## Danio rerio thy1 Thy-1 cell surface antigen

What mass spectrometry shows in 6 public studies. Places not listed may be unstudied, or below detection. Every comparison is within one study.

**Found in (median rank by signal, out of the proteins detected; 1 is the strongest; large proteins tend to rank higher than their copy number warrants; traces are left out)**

atrium  #1400 of 5300 (1 study)
embryo  #1700 of 5700 (2 studies, 1400 to 1900)
endothelial cells  #1000 of 2000 (1 study)
ventricle  #2100 of 5000 (1 study)
larval trunk  #2600 of 5700 (1 study)
sperm  #2500 of 4700 (1 study)